# Gallus gallus TUBA3E Tubulin alpha chain

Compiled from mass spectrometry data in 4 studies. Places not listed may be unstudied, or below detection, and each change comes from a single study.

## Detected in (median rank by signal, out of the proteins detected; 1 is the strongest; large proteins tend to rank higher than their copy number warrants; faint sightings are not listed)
midbrain	rank 7 of 5800 (1 study)
chondrogenic micromass culture	rank 18 of 5900 (1 study)
DT40 cells	rank 780 of 6100 (1 study)
bursa of Fabricius (Gallus gallus with Reticuloendotheliosis virus)	rank 1900 of 5600 (1 study)

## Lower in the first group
chondrogenic micromass cultures from chicken embryonic limb bud chondroprogenitor cells | day 15 vs day 1 of chondrogenic culture | 3.3x (n=3)
chondrogenic micromass cultures from chicken embryonic limb bud chondroprogenitor cells | day 6 vs day 1 of chondrogenic culture | 2.5x (n=3)

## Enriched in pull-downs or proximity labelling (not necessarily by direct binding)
pull-downs of centriolar satellites from sucrose gradient fractions of chicken STIL knockout DT40 cells expressing PCM1-GFP | anti-GFP pull-down of PCM1-GFP vs IgG control pull-down, in STIL knockout cells | 3x (n=4)
pull-downs of centriolar satellites from sucrose gradient fractions of chicken CEP152 knockout DT40 cells expressing PCM1-GFP | anti-GFP pull-down of PCM1-GFP vs IgG control pull-down, in CEP152 knockout cells | 28x (n=3)